# Acyl CoA DeHydrogenase (acdh-12), Caenorhabditis elegans

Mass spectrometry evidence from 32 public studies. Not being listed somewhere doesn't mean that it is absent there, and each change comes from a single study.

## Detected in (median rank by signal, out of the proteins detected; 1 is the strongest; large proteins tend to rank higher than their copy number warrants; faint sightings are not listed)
• dauer larva — #170 of 3100 (1 study)
• intestine — #170 of 2100 (1 study)
• whole animal — #330 of 4700 (4 studies, 230 to 540)
• young adult — #350 of 3000 (4 studies, 230 to 430)
• whole organism — #420 of 4100 (6 studies, 340 to 560)
• larva — #410 of 3300 (1 study)
• whole body — #460 of 3300 (8 studies, middle half 280 to 600)
• gonad — #490 of 2500 (1 study)
• germline — #330 of 720 (1 study)
• embryo — #550 of 1900 (1 study)
• L4 larva — #520 of 1700 (1 study)
• whole worm — #640 of 1400 (1 study)
• adult worm — #830 of 2100 (1 study)

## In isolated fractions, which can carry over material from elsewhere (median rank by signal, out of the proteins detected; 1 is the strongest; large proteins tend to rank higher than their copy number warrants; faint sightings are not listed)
• whole-animal lysate, insoluble fraction — #110 of 2700 (1 study)
• whole animal, insoluble fraction — #240 of 3900 (1 study)
• whole-animal lysate, soluble fraction — #340 of 4000 (1 study)
• whole animal, polysomes — #460 of 2900 (1 study)

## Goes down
• whole daf-2(e1370) mutant Caenorhabditis elegans larvae | L3 larvae (exiting dauer) vs dauer larvae | 3.1× (n=3)
• whole adult Caenorhabditis elegans worms fed E. coli HT115 | tif-1A RNAi vs control RNAi at adult day 12 | 1.8× (n=5)

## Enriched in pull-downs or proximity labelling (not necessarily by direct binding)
• immunoprecipitates from wild-type Caenorhabditis elegans at day 5 of adulthood | anti-Lys48-linked polyubiquitin IP vs anti-FLAG control IP | quantified only in K48 polyUb IP (n=3)
• streptavidin pull-downs of biotinylated proteins from whole L4/young adult Caenorhabditis elegans MP3 strain | SUTU-7::TurboID pull-down vs SEC-61.B TurboID control | quantified only in SUTU-7 bait (n=3)

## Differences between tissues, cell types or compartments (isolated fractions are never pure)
• Caenorhabditis elegans | gonad vs intestine, single-worm tissue | 5.7× lower (n=6)
• Caenorhabditis elegans | gonad vs intestine, tissue pooled from five worms | 4.2× lower (n=4)
• Caenorhabditis elegans | gonad vs intestine | 4.8× lower (n=3)